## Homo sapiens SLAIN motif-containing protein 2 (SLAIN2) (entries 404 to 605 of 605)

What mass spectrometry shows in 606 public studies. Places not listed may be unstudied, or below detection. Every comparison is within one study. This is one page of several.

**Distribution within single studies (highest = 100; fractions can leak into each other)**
* BT-549 cells 100, HCC1954 cells 100, HCC1187 cells 70, HCC1937 cells 67, down to LCC2 cells 50
* HCC1419 cells 100, MDA-MB-157 cells 92, BT-20 cells 85, HCC38 cells 76, down to MCF7 cells 51
* SUM185PE cells 100, BT-549 cells 73, MDA-MB-468 cells 62, HCC1599 cells 58, down to HCC2157 cells 35
* foreskin fibroblasts 100, embryoid bodies 40, induced pluripotent stem cells 33
* foreskin fibroblasts 100, embryoid bodies 56, embryonic stem cells 53
* foreskin fibroblasts 100, embryoid bodies 54, embryonic stem cells 51
* SK-MEL-1 cells 100, A375 cells 39, RPMI-7951 cells 31, G-361 cells 30, down to SK-MEL-3 cells 26
* TT cells 100, SU.86.86 cells 57, COR-L24 cells 27, KYSE-270 cells 21
* CAL-33 cells 100, SK-N-AS cells 72, Jurkat cells 49, HEK293T cells 25
* SNU-387 cells 100, PH5CH hepatocytes 65, SNU-182 cells 43, Huh7 cells 39, down to HuH-1 cells 14
* NCI-H1975 cells 100, SK-MEL-147 cells 84, BLM cells 64, Jurkat cells 53, down to MCF7 cells 29
* HPAC cells 100, AsPC-1 cells 73, PANC-1 cells 55, Panc 10.05 cells 42, down to MIA PaCa-2 cells 33
* SNU-387 cells 100, PH5CH-LTm cells 74, PH5CM-LTb1 cells 66, PH5CH cells 65, down to HuH-1 cells 15
* A2780 cells 100, SK-OV-3 cells 91, ES-2 cells 90, NIH:OVCAR-3 cells 78, down to CaOV3 cells 36
* fractions of neural stem cells: nucleus 100, whole 43, cytosol 28

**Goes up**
* BT-549 triple-negative breast cancer cells vs non-tumorigenic MCF-10A cells — human BT-549 breast cancer cells vs human MCF-10A breast epithelial cells — 2× (n=9)
* cortical organoids (IDMA medium) vs undifferentiated iPSCs — 10-week cortical organoids differentiated from human induced pluripotent stem cells vs human induced pluripotent stem cells (UCLiOO017-A-1 line) — 2.2× (n=3)
* CSC-enriched spheroids in serum-free 3D culture vs adherent parental cells in serum-containing medium — human HCT116 colorectal cancer cells — 2.1× (n=3)
* elesclomol with CuCl2 vs vehicle (DMSO) — human HT-1080 fibrosarcoma cells — 1.4× (n=3)
* induced hepatocytes vs iPSCs, both control — induced hepatocytes differentiated from human iPSCs in culture vs human induced pluripotent stem cells — 3.2× (n=5)
* Ngn2-induced neurons (18 days) vs hiPSCs — human hiPSC-derived Ngn2-induced neurons vs human hiPSCs — 2.8× (n=2)
* day 4 vs day 0 of neuronal differentiation — H9 human embryonic stem cells differentiating into induced neurons by NGN2 induction — 1.3× (n=2)
* day 6 vs day 0 of neuronal differentiation — H9 human embryonic stem cells differentiating into induced neurons by NGN2 induction — 1.6× (n=2)
* day 10 vs day 0 of neuronal differentiation — H9 human embryonic stem cells differentiating into induced neurons by NGN2 induction — 1.5× (n=2)
* day 12 vs day 0 of neuronal differentiation — H9 human embryonic stem cells differentiating into induced neurons by NGN2 induction — 1.8× (n=2)
* day 7 of neuronal induction vs undifferentiated iPSCs — human iPSC-derived cells carrying doxycycline-inducible NGN2, cultured feeder-free — 1.9× (n=3)
* day 14 of neuronal induction vs undifferentiated iPSCs — human iPSC-derived cells carrying doxycycline-inducible NGN2, cultured feeder-free — 1.5× (n=3)
* iPSC-derived endothelial cells (day 21) vs undifferentiated iPSCs — human iPSC-derived endothelial cells vs human induced pluripotent stem cells — 3.5× (n=3)
* passage 0 vs day 17 of differentiation — human induced pluripotent stem cells differentiated into keratinocytes in culture — 1.9× (n=5)
* day 7 of neuronal differentiation vs undifferentiated iPSCs — human KOLF2.1J iPSCs differentiated into neurons in culture — 1.7× (n=5)
* day 10 of neuronal differentiation vs undifferentiated iPSCs — human KOLF2.1J iPSCs differentiated into neurons in culture — 2.2× (n=5)
* day 14 of neuronal differentiation vs undifferentiated iPSCs — human KOLF2.1J iPSCs differentiated into neurons in culture — 2.2× (n=5)
* day 21 of neuronal differentiation vs undifferentiated iPSCs — human KOLF2.1J iPSCs differentiated into neurons in culture — 1.8× (n=5)
* day 28 of neuronal differentiation vs undifferentiated iPSCs — human KOLF2.1J iPSCs differentiated into neurons in culture — 1.7× (n=5)
* day 5 vs day 0 of doxycycline-induced NGN3 differentiation — human NGN3-inducible iPSC-derived neurons (NGN3m line) differentiated in culture — 1.5× (n=3)
* day 21 of differentiation vs day 0 iPSCs — human Ff-I01 iPSCs differentiated into hepatocyte-like cells in 2D culture — 2.3× (n=3)
* chronic BRAF-inhibitor resistant vs parental, both DMSO-treated — human K029A melanoma cells — 2.3× (n=3)
* 10 nM R1881 vs ethanol vehicle — human LNCaP cells grown in charcoal-stripped serum medium — 1.8× (n=3)
* day 15 of differentiation vs day 0, wild type — human LUHMES cells differentiated towards neurons in culture — 2.2× (n=3)
* FGF4 (24 h) vs control — human MCF-7 breast cancer cells — quantified only in FGF4 24 h (n=3)
* STARD7 shRNA knockdown vs control shRNA — human MCF7 breast cancer cells — 1.6× (n=3)
* MDA-MB-231 triple-negative breast cancer cells vs non-tumorigenic MCF-10A cells — human MDA-MB-231 breast cancer cells vs human MCF-10A breast epithelial cells — 2.7× (n=9)
* radioresistant vs parental (radiosensitive) — human MDA-MB-231 triple-negative breast cancer cells — 1.9× (n=3)
* formalin-fixed paraffin-embedded vs fresh frozen preservation — WHO grade I meningioma tumour tissue from patients — 1.8× (n=8)
* radioresistant OE33R vs parental radiosensitive OE33P — human OE33 oesophageal adenocarcinoma cells — 1.5× (n=4)
* 12 h after enzymatic dissociation vs undissociated monolayer — human induced pluripotent stem cell-derived retinal pigment epithelium monolayers — 1.4× (n=3)
* FT671 vs DMSO, undifferentiated — human SH-SY5Y neuroblastoma cells — 1.7× (n=3)
* VZV infection (48 h) vs uninfected — human SK-N-BE2 neuroblastoma cells — 1.8× (n=12)
* VZV infection (30 h) vs uninfected — human SK-N-BE2 neuroblastoma cells — 1.6× (n=4)

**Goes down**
* PeS-9 (4 µM, 48 h) vs DMSO vehicle — human 22Rv1 prostate cancer cells — 1.6× (n=3)
* 22Rv1 prostate cancer cells vs benign RWPE-1 cells, both in MEM — human 22Rv1 prostate cancer cells vs human RWPE-1 benign prostate epithelial cells — 1.8× (n=3)
* EBV infection (4 days) vs uninfected — primary B cells isolated from human peripheral blood and cultured — 1.3× (n=3)
* EBV infection (7 days) vs uninfected — primary B cells isolated from human peripheral blood and cultured — 1.4× (n=3)
* EBV infection (14 days) vs uninfected — primary B cells isolated from human peripheral blood and cultured — 1.3× (n=3)
* SARS-CoV infection vs mock, both vehicle-treated — primary normal human bronchial epithelial cells (NHBE) grown in culture — 1.9× (n=6)
* SARS-CoV-2 infection vs mock, both vehicle-treated — primary normal human bronchial epithelial cells (NHBE) grown in culture — 2.2× (n=6)
* doxycycline-induced EWSR1-ERG knockdown vs untreated — human CHLA-25 Ewing sarcoma cells with doxycycline-inducible EWSR1-ERG shRNA — 2.6× (n=3)
* cortical organoids (BrainPhys medium) vs undifferentiated iPSCs — 10-week cortical organoids differentiated from human induced pluripotent stem cells vs human induced pluripotent stem cells (UCLiOO017-A-1 line) — 4.9× (n=3)
* conversion into adipocyte-like cells vs non-converted fibroblasts — normal human dermal fibroblasts cultured in vitro — 2.2× (n=6)
* 5 µM FRB44 vs untreated — patient-derived GNS166 glioma stem cells cultured as adherent neural stem cell cultures — 1.5× (n=4)
* Orf9b expression vs mock, in TOM70 knockdown cells — human HEK293 cells grown on glucose medium — quantified only in TOM70 KD mock (n=4)
* Torin2 (24 h) vs DMSO — human HMC3 microglial cells — 1.5× (n=3)
* iPSC 201B7 vs parental dermal fibroblasts — human induced pluripotent stem cells 201B7 vs human dermal fibroblasts HDF1388 in culture — 1.7× (n=3)
* HSV-1 (MOI 0.1, 5 days) vs mock infection — human iPSC-derived (KOLF2.1J) neurons differentiated for 21 days — 2.3× (n=3)
* HSV-1 (MOI 1, 5 days) vs mock infection — human iPSC-derived (KOLF2.1J) neurons differentiated for 21 days — 2.6× (n=3)
* PMA vs untreated, in SNORD127-inactivated cells — human K562 cells with SNORD127 gene inactivated — 1.5× (n=3)
* PMA vs untreated, in SNORD98-inactivated cells — human K562 cells with SNORD98 gene inactivated — 1.7× (n=4)
* 500 nM brequinar (7 days) vs DMSO — human PaTu-8902 pancreatic cancer cells — 1.4× (n=3)
* 5 uM brequinar (7 days) vs DMSO — human PaTu-8902 pancreatic cancer cells — 1.3× (n=3)
* PC3 prostate cancer cells vs benign RWPE-1 cells, both in MEM — human PC3 prostate cancer cells vs human RWPE-1 benign prostate epithelial cells — 1.6× (n=3)
* day 8 vs day 0 of neuronal induction, 3D culture — human ReNcell neural stem cells differentiated into neurons — 1.4× (n=2)
* day 18 vs day 0 of neuronal induction, 3D culture — human ReNcell neural stem cells differentiated into neurons — 2.4× (n=2)
* enlarged cells vs contact-inhibited cells, both in palbociclib for 6 days — human RPE1 cells arrested in G1 with palbociclib — 1.3× (n=3)
* PIK3R2 siRNA vs nonspecific siRNA — human SKOV3 ovarian cancer cells — 1.6× (n=3)
* EPEC-1 TirAA infection (2 h) vs uninfected — human SNU-C5 colorectal cancer cells — 1.3× (n=2)
* Semliki Forest virus infection vs mock — human THP-1 cells — 1.7× (n=4)
* etoposide-resistant WERI-ETOR vs parental WERI-RB1 — human WERI-RB1 retinoblastoma cells — 2.1× (n=5)

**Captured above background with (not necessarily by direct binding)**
* IL-12alpha co-IP vs empty vector, both UV-irradiated — co-immunoprecipitates from transfected human cells — 3.3× (n=3)
* IL-23alpha co-IP vs empty vector, both UV-irradiated — co-immunoprecipitates from transfected human cells — 3.8× (n=3)
* RAF1 catalytic domain-TurboID vs GFP-TurboID, both amino acid starved for 30 min — streptavidin pull-downs of biotinylated proteins from human cells with doxycycline-inducible TurboID fusions — 2.3× (n=3)
* LNA phosphorothioate SSO pull-down vs beads alone — streptavidin bead pull-downs from lysates of differentiated human KM571 muscle cells — quantified only in LNA SSO (n=3)
* 2'MOE phosphorothioate SSO pull-down vs beads alone — streptavidin bead pull-downs from lysates of differentiated human KM571 muscle cells — quantified only in 2'MOE SSO (n=3)
* tcDNA phosphorothioate SSO pull-down vs beads alone — streptavidin bead pull-downs from lysates of differentiated human KM571 muscle cells — quantified only in tcDNA SSO (n=3)
* tcDNA TSB-C1 pull-down vs beads alone — streptavidin bead pull-downs from lysates of differentiated human KM571 muscle cells — quantified only in tcDNA TSB-C1 (n=3)
* tcDNA TSB-T3 pull-down vs beads alone — streptavidin bead pull-downs from lysates of differentiated human KM571 muscle cells — quantified only in tcDNA TSB-T3 (n=3)
* FLAG-TurboID-UPF1 vs FLAG-TurboID alone, in SMG7 knockout cells — streptavidin pull-downs of biotinylated proteins from human Flp-In T-REx 293 cells expressing FLAG-TurboID constructs — quantified only in UPF1 SMG7 KO (n=3)
* HBc-HA pull-down vs empty vector control pull-down — anti-HA pull-downs from human HepG2-NTCP cells transfected with empty vector or HA-tagged hepatitis B virus core protein — quantified only in HBc-HA (n=3)
* GFP-WDFY2 pull-down vs GFP alone — GFP-Trap pull-downs from human hTERT-RPE1 cells stably expressing GFP-WDFY2 vs GFP-Trap pull-downs from human hTERT-RPE1 cells stably expressing GFP — quantified only in GFP-WDFY2 (n=3)
* IFNAR2-TurboID vs Lyn11-GFP-TurboID, no IFN-α2 — streptavidin pull-downs of biotinylated proteins from human MRC-5/hTERT lung fibroblasts expressing TurboID fusions — quantified only in IFNAR2 0 min (n=3)
* IFNAR2-TurboID vs Lyn11-GFP-TurboID, both with IFN-α2 for 60 min — streptavidin pull-downs of biotinylated proteins from human MRC-5/hTERT lung fibroblasts expressing TurboID fusions — quantified only in IFNAR2 60 min (n=3)
* STAT2-TurboID vs TurboID-GFP, both with IFN-α2 for 120 min — streptavidin pull-downs of biotinylated proteins from human MRC-5/hTERT lung fibroblasts expressing TurboID fusions — 2.1× (n=3)
* poly(I:C) vs poly(C) — nucleic acid affinity pull-downs from lysates of human THP-1 cells — quantified only in poly(I:C) (n=4)

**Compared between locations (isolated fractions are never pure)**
* fibroblasts vs iPSCs — Homo sapiens — 3.1× higher (n=3)
* foreskin fibroblasts vs H9 embryonic stem cells — Homo sapiens — 1.9× higher (n=3)
* foreskin fibroblasts vs HS980 embryonic stem cells — Homo sapiens — 2× higher (n=3)
* nuclear vs cytoplasmic fraction, mock-infected — Homo sapiens foreskin fibroblasts — 2.3× lower (n=3)
* HepG2 cells vs PH5CH hepatocytes — Homo sapiens — 3× lower (n=3)
* HLE cells vs PH5CH hepatocytes — Homo sapiens — 1.7× lower (n=3)
* HT-29 cells vs iPSCs — Homo sapiens — 1.5× higher (n=3)
* neurites vs somata, wild-type ZNF804A — Homo sapiens iPSC-derived cortical neurons — 2× higher (n=5)
* nucleus vs cytosol — human neural stem cells — 3× higher (n=4)
* PC3 vs 22RV1 cells, both vehicle controls in full medium — Homo sapiens — 6.9× lower (n=2)
* RKO cells vs iPSCs — Homo sapiens — 1.4× higher (n=3)

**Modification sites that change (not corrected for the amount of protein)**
* S133 phosphorylation (Q9P270): USP7 inhibitor (2 h) vs untreated — human retinal pigment epithelial cells — 2.8× higher (n=3)
* S133 phosphorylation (Q9P270): USP7 inhibitor (4 h) vs untreated — human retinal pigment epithelial cells — 2.8× higher (n=2)
* S147 phosphorylation (Q9P270): copanlisib plus subasumstat (24 h) vs vehicle control (24 h) — human pancreatic ductal adenocarcinoma cells — 2.5× lower (n=3)
* S147 phosphorylation (Q9P270): DYRK1B-SFB overexpression (doxycycline, 36 h) vs DYRK1B control line — human RPE1 epithelial cells — 1.6× higher (n=2)
* S147 phosphorylation (Q9P270): ionizing irradiation vs untreated, urea lysis — human U2OS osteosarcoma cells — 2.1× lower (n=3)
* S160 phosphorylation (Q9P270): 10% serum (10 min) vs untreated — human DLD-1 cells — 1.7× lower (n=4)
* S179 phosphorylation (Q9P270): 10% serum (10 min) vs untreated — human HaCaT cells — 4.2× higher (n=4)
* S234 phosphorylation (Q9P270): 30 min anti-IgM stimulation vs unstimulated, both with DMSO solvent — human BL-2 Burkitt lymphoma cells — 2.1× lower (n=2)
* S234 phosphorylation (Q9P270): 10% serum (10 min) vs untreated — human HaCaT cells — 1.5× higher (n=4)
* S247 phosphorylation (Q9P270): CRP-XL (10 µg/ml, 5 min) vs resting — washed blood platelets from healthy adult volunteers — 1.9× lower (n=5)
* S250 phosphorylation (Q9P270): 30 min anti-IgM stimulation vs unstimulated, both with DMSO solvent — human BL-2 Burkitt lymphoma cells — 1.5× higher (n=2)
* S298 phosphorylation (Q9P270): 10% serum (10 min) vs untreated — human HaCaT cells — 5.7× lower (n=4)
* S323 phosphorylation (Q9P270): 2 µM rosiglitazone vs solvent control — differentiated human SGBS adipocytes at day 12 — quantified only in rosiglitazone (n=4)
* S349 phosphorylation (Q9P270): 10% serum (10 min) vs untreated — human HaCaT cells — 4.1× lower (n=4)
* S349 and/or S357 phosphorylation (Q9P270): DYRK1B-SFB overexpression (doxycycline, 36 h) vs DYRK1B control line — human RPE1 epithelial cells — 1.6× higher (n=2)
* S353 phosphorylation (Q9P270): 10% serum (10 min) vs untreated — human cardiac myocytes (HCM) in culture — 3.3× lower (n=4)
* S353 phosphorylation (Q9P270): vvDD-IL2 vaccinia virus infection vs mock — human PANC-1 pancreatic carcinoma cells — 1.5× lower (n=4)
* S353 phosphorylation (Q9P270): DYRK1B-SFB overexpression (doxycycline, 36 h) vs DYRK1B control line — human RPE1 epithelial cells — 1.6× higher (n=2)
* S357 phosphorylation (Q9P270): 10% serum (10 min) vs untreated — human cardiac myocytes (HCM) in culture — 3.3× lower (n=4)
* S357 phosphorylation (Q9P270): vvDD-IL2 vaccinia virus infection vs mock — human PANC-1 pancreatic carcinoma cells — 1.5× lower (n=4)
* S377 phosphorylation (Q9P270): 30 min anti-IgM stimulation vs unstimulated, both with DMSO solvent — human BL-2 Burkitt lymphoma cells — 1.5× lower (n=2)
* S377 phosphorylation (Q9P270): CRP-XL (10 µg/ml, 5 min) vs resting — washed blood platelets from healthy adult volunteers — 2.2× lower (n=5)
* S377 phosphorylation (Q9P270): 10% serum (10 min) vs untreated — human cardiac myocytes (HCM) in culture — 2.5× lower (n=4)
* S377 phosphorylation (Q9P270): erdafitinib-resistant vs parental — human JMSU1 bladder cancer cells — 2.9× higher (n=3)
* S377 phosphorylation (Q9P270): 10% serum (10 min) vs untreated — human ML-1 cells — 1.7× lower (n=4)
* S377 phosphorylation (Q9P270): vvDD-IL2 vaccinia virus infection vs mock — human PANC-1 pancreatic carcinoma cells — 1.6× lower (n=4)
* S377 phosphorylation (Q9P270): DYRK1B-SFB overexpression (doxycycline, 36 h) vs DYRK1B control line — human RPE1 epithelial cells — 5.1× higher (n=2)
* S377 phosphorylation (Q9P270): 2 µM rosiglitazone vs solvent control — differentiated human SGBS adipocytes at day 12 — 2.3× lower (n=4)
* S377 phosphorylation (Q9P270): differentiated adipocytes (solvent) vs preadipocytes — differentiated human SGBS adipocytes at day 12 vs human SGBS preadipocytes — 2.7× lower (n=4)
* S377 phosphorylation (Q9P270): 8 days vs 0 min of differentiation — human pluripotent stem cells differentiating into cerebral organoids — 1.3× higher (n=4)
* S391 phosphorylation (Q9P270): hypoxia and glucose deprivation vs normoxia and glucose-replete — human 5637 bladder cancer cells — 2.2× lower (n=3)
* S391 phosphorylation (Q9P270): 10% serum (10 min) vs untreated — human cardiac myocytes (HCM) in culture — 2.7× lower (n=4)
* S391 phosphorylation (Q9P270): 10% serum (10 min) vs untreated — human HaCaT cells — 1.8× higher (n=4)
* S391 phosphorylation (Q9P270): advanced heart failure vs non-failing control — left ventricle myocardium of adult humans — 2.4× lower (n=8)
* S391 phosphorylation (Q9P270): monkeypox virus infection (12 h) vs mock — human foreskin fibroblast HFF-1 cells — 3.4× higher (n=5)
* S391 phosphorylation (Q9P270): monkeypox virus infection (24 h) vs mock — human foreskin fibroblast HFF-1 cells — 1.8× higher (n=5)
* S391 phosphorylation (Q9P270): activation for 18 h vs unstimulated — human Jurkat T cells — 2.1× higher (n=3)
* S391 phosphorylation (Q9P270): cisplatin for 24 h vs untreated, V5 control cells — human OVCAR5 ovarian cancer cells — 2.4× lower (n=4)
* S391 phosphorylation (Q9P270): cisplatin for 24 h vs untreated, V5-CT45 cells — human OVCAR5 ovarian cancer cells — 3× lower (n=4)
* S391 phosphorylation (Q9P270): okadaic acid vs untreated — human retinal pigment epithelial cells — 1.8× higher (n=3)
* S391 phosphorylation (Q9P270): 2 µM rosiglitazone vs solvent control — differentiated human SGBS adipocytes at day 12 — 3.6× higher (n=4)
* S391 phosphorylation (Q9P270): differentiated adipocytes (solvent) vs preadipocytes — differentiated human SGBS adipocytes at day 12 vs human SGBS preadipocytes — 10× lower (n=4)
* S391 phosphorylation (Q9P270): LB-100 (4 µM, 12 h) vs untreated — human SW-480 colorectal adenocarcinoma cells — 2× higher (n=4)
* S391 phosphorylation (Q9P270): hypoxia and glucose deprivation vs normoxia and glucose-replete — human T24 bladder cancer cells — 2.6× lower (n=3)
* S413 phosphorylation (Q9P270): 30 min anti-IgM stimulation vs unstimulated, both with DMSO solvent — human BL-2 Burkitt lymphoma cells — 1.9× lower (n=2)
* S413 phosphorylation (Q9P270): glucagon vs vehicle — human hepatocellular carcinoma cells, phosphopeptide-enriched — 3.7× higher (n=4)
* S413 phosphorylation (Q9P270): activation for 18 h vs unstimulated — human Jurkat T cells — 1.6× higher (n=3)
* S413 phosphorylation (Q9P270): 18 nM carfilzomib (24 h) vs DMSO — human MM.1S multiple myeloma cells — 17× higher (n=3)
* S413 phosphorylation (Q9P270): USP7 inhibitor (2 h) vs untreated — human retinal pigment epithelial cells — 2.3× higher (n=3)
* S413 phosphorylation (Q9P270): USP7 inhibitor (4 h) vs untreated — human retinal pigment epithelial cells — 2.8× higher (n=2)
* S413 phosphorylation (Q9P270): okadaic acid vs untreated — human retinal pigment epithelial cells — 3.1× higher (n=3)
* S413 phosphorylation (Q9P270): LB-100 (4 µM, 12 h) vs untreated — human SW-480 colorectal adenocarcinoma cells — 1.5× higher (n=4)
* S413 phosphorylation (Q9P270): MRTX1257 (72 h) vs DMSO — human SW837 colorectal cancer cells — 1.4× lower (n=4)
* S43 phosphorylation (Q9P270): okadaic acid vs untreated — human retinal pigment epithelial cells — 1.4× higher (n=3)
* S431 phosphorylation (Q9P270): CRP-XL (10 µg/ml, 5 min) vs resting — washed blood platelets from healthy adult volunteers — 1.6× lower (n=5)
* S433 phosphorylation (Q9P270): CRP-XL (10 µg/ml, 5 min) vs resting — washed blood platelets from healthy adult volunteers — 1.7× lower (n=5)
* S433 phosphorylation (Q9P270): 10% serum (10 min) vs untreated — human HaCaT cells — 32× lower (n=4)
* S433 phosphorylation (Q9P270): 10 µM L41 (72 h) vs untreated — human U251 glioblastoma cells — 1.8× higher (n=4)
* S456 phosphorylation (Q9P270): 10% serum (10 min) vs untreated — human cardiac myocytes (HCM) in culture — 15× lower (n=4)
* S456 phosphorylation (Q9P270): vvDD-IL2 vaccinia virus infection vs mock — human PANC-1 pancreatic carcinoma cells — 1.4× lower (n=4)
* S456 phosphorylation (Q9P270): 4 days vs 0 min of differentiation — human pluripotent stem cells differentiating into cerebral organoids — 1.3× lower (n=4)
* S456 phosphorylation (Q9P270): 10 µM ALGERNON (72 h) vs untreated — human U251 glioblastoma cells — 1.6× higher (n=4)
* S462 and/or S467 phosphorylation (Q9P270): 10 µM ALGERNON (72 h) vs untreated — human U251 glioblastoma cells — 1.9× higher (n=4)
* S48 phosphorylation (Q9P270): CRP-XL (10 µg/ml, 5 min) vs resting — washed blood platelets from healthy adult volunteers — 2.4× higher (n=5)
* S48 phosphorylation (Q9P270): 10% serum (10 min) vs untreated — human DLD-1 cells — 1.5× lower (n=4)
* S48 phosphorylation (Q9P270): 10% serum (10 min) vs untreated — human HaCaT cells — 2.3× lower (n=4)
* S48 phosphorylation (Q9P270): MRTX1257 (24 h) vs DMSO — human MIA PaCa-2 pancreatic cancer cells — 1.4× lower (n=4)
* S48 phosphorylation (Q9P270): DYRK1B-SFB overexpression (doxycycline, 36 h) vs DYRK1B control line — human RPE1 epithelial cells — 1.4× lower (n=2)
* S48 phosphorylation (Q9P270): DYRK1A(WT)-SFB overexpression vs parental — human RPE-1 retinal pigment epithelial cells — 1.4× lower (n=4)
* S48 phosphorylation (Q9P270): kinase-dead DYRK1A(K188R)-SFB vs wild-type DYRK1A-SFB overexpression — human RPE-1 retinal pigment epithelial cells — 1.5× higher (n=4)
* S48 phosphorylation (Q9P270): 4 days vs 0 min of differentiation — human pluripotent stem cells differentiating into cerebral organoids — 1.3× lower (n=4)
* S48 phosphorylation (Q9P270): LB-100 (4 µM, 12 h) vs untreated — human SW-480 colorectal adenocarcinoma cells — 2× higher (n=4)
* S543 phosphorylation (Q9P270): 10% serum (10 min) vs untreated — human DLD-1 cells — 3.9× lower (n=4)
* S63 phosphorylation (Q9P270): 30 min anti-IgM stimulation vs unstimulated, both with DMSO solvent — human BL-2 Burkitt lymphoma cells — 2.1× lower (n=2)
* S63 phosphorylation (Q9P270): 10% serum (10 min) vs untreated — human HaCaT cells — 2× lower (n=4)
* S63 phosphorylation (Q9P270): 10% serum (10 min) vs untreated — human MIA PaCa-2 cells — 1.6× lower (n=4)
* S63 phosphorylation (Q9P270): cisplatin for 24 h vs untreated, V5-CT45 cells — human OVCAR5 ovarian cancer cells — 3.1× lower (n=4)
* S63 phosphorylation (Q9P270): vvDD-IL2 vaccinia virus infection vs mock — human PANC-1 pancreatic carcinoma cells — 1.4× lower (n=4)
* S63 phosphorylation (Q9P270): USP7 inhibitor (4 h) vs untreated — human retinal pigment epithelial cells — 1.4× higher (n=2)
* S63 phosphorylation (Q9P270): okadaic acid vs untreated — human retinal pigment epithelial cells — 1.4× higher (n=3)
* S63 phosphorylation (Q9P270): DYRK1B-SFB overexpression (doxycycline, 36 h) vs DYRK1B control line — human RPE1 epithelial cells — 3.1× higher (n=2)
* S72 phosphorylation (Q9P270): 30 min anti-IgM stimulation vs unstimulated, both with DMSO solvent — human BL-2 Burkitt lymphoma cells — 1.6× lower (n=2)
* S81 phosphorylation (Q9P270): MRTX1257 (24 h) vs DMSO — human MIA PaCa-2 pancreatic cancer cells — 2× lower (n=4)
* S81 phosphorylation (Q9P270): 8 days vs 0 min of differentiation — human pluripotent stem cells differentiating into cerebral organoids — 1.3× lower (n=4)
* S87 phosphorylation (Q9P270): 30 min anti-IgM stimulation vs unstimulated, both with DMSO solvent — human BL-2 Burkitt lymphoma cells — 2.2× higher (n=2)
* S87 phosphorylation (Q9P270): VEGFA (15 min) vs untreated — human coronary artery endothelial cells in culture — 2.3× higher (n=4)
* S87 phosphorylation (Q9P270): Salmonella infection (30 min) vs uninfected — human HCT116 cells — 2.1× higher (n=3)
* S87 phosphorylation (Q9P270): MRTX1257 (24 h) vs DMSO — human MIA PaCa-2 pancreatic cancer cells — 1.5× lower (n=4)
* S87 phosphorylation (Q9P270): SCF (30 min) vs untreated — human skin-derived mast cells cultured from skin — 8.3× higher (n=3)
* S87 phosphorylation (Q9P270): SCF (30 min) vs untreated — human skin-derived mast cells cultured from foreskin tissue — 8.3× higher (n=3)
* S87 phosphorylation (Q9P270): 10 µM L41 (72 h) vs untreated — human U251 glioblastoma cells — 1.8× lower (n=4)
* S88 phosphorylation (Q9P270): CRP-XL (10 µg/ml, 5 min) vs resting — washed blood platelets from healthy adult volunteers — 1.8× higher (n=5)
* S88 phosphorylation (Q9P270): SCF (8 min) vs untreated — human skin-derived mast cells cultured from skin — quantified only in SCF 8 min (n=3)
* S88 phosphorylation (Q9P270): SCF (30 min) vs untreated — human skin-derived mast cells cultured from skin — quantified only in SCF 30 min (n=3)
* S88 phosphorylation (Q9P270): SCF (8 min) vs untreated — human skin-derived mast cells cultured from foreskin tissue — quantified only in SCF 8 min (n=3)
* S88 phosphorylation (Q9P270): SCF (30 min) vs untreated — human skin-derived mast cells cultured from foreskin tissue — quantified only in SCF 30 min (n=3)
* T313 phosphorylation (Q9P270): CRP-XL (10 µg/ml, 5 min) vs resting — washed blood platelets from healthy adult volunteers — 1.7× higher (n=5)
* T313 phosphorylation (Q9P270): 2 µM rosiglitazone vs solvent control — differentiated human SGBS adipocytes at day 12 — 1.9× higher (n=4)
* T86 phosphorylation (Q9P270): CRP-XL (10 µg/ml, 5 min) vs resting — washed blood platelets from healthy adult volunteers — 2.4× higher (n=5)